# Ankyrin repeat and sterile alpha motif domain containing 1A (Anks1a), Rattus norvegicus

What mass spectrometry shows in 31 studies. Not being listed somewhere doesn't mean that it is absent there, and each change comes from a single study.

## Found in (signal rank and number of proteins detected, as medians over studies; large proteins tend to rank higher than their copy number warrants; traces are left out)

- trigeminal ganglion  rank 1900 of 4800 (1 study)
- lung  rank 2600 of 7600 (2 studies, 2300 to 2800)
- heart  rank 2200 of 5500 (4 studies, 1700 to 2500)
- primitive heart tube  rank 2600 of 7100 (1 study)
- heart primordium  rank 2600 of 7200 (1 study)
- spinal cord  rank 2600 of 6900 (2 studies, 1200 to 4100)
- left ventricle  rank 2400 of 5400 (1 study)
- INS-1 cells  rank 2400 of 5000 (1 study)
- right atrium  rank 2600 of 5700 (1 study)
- right ventricle  rank 2600 of 5300 (1 study)
- cardiomyocytes  rank 2700 of 5500 (1 study)
- heart left ventricle  rank 2200 of 3400 (3 studies, 1800 to 2200)
- INS-1E cells  rank 3700 of 10000 (1 study)
- left atrium  rank 2800 of 5600 (1 study)
- Sertoli cells  rank 2700 of 4400 (1 study)
- neurointermediate lobe of pituitary  rank 3600 of 7300 (2 studies, 2900 to 4300)
- cerebellar white matter  rank 3000 of 4900 (1 study)
- hippocampus  rank 3900 of 8000 (3 studies, 2900 to 5500)
- cerebellum molecular layer  rank 3200 of 5100 (1 study)
- cortical neurons  rank 3000 of 4700 (1 study)
- kidney  rank 3900 of 7300 (3 studies, 3100 to 4200)
- submandibular gland  rank 3100 of 4700 (1 study)
- testis  rank 3600 of 5600 (1 study)
- NR8383 cells  rank 4100 of 6000 (1 study)
- frontal cortex  rank 4600 of 6700 (1 study)

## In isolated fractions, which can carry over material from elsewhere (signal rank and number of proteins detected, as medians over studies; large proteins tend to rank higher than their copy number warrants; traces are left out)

- INS-1E cells, cytoplasm  rank 2000 of 6800 (1 study)

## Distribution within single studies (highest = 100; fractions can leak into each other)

- fractions of INS-1E cells: cytoplasm 100, whole 40, nucleus 8, membranes 3

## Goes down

- Tbx18 transduction vs GFP transduction — neonatal rat ventricular myocytes in culture — 1.6× (n=5)

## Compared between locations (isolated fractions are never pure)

- cytoplasm vs total lysate — Rattus norvegicus INS-1E cells — 1.8× higher (n=3)
- membrane fraction vs total lysate — Rattus norvegicus INS-1E cells — 13× lower (n=3)
- nucleus vs total lysate — Rattus norvegicus INS-1E cells — 5.2× lower (n=3)
- lung vs kidney — Rattus norvegicus — 1.6× higher (n=4)

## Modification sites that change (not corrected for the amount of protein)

- S599 phosphorylation (A0A0G2K2G7): hyperosmotic stress vs untreated — differentiated rat L6 myotubes — 2.1× lower (n=3)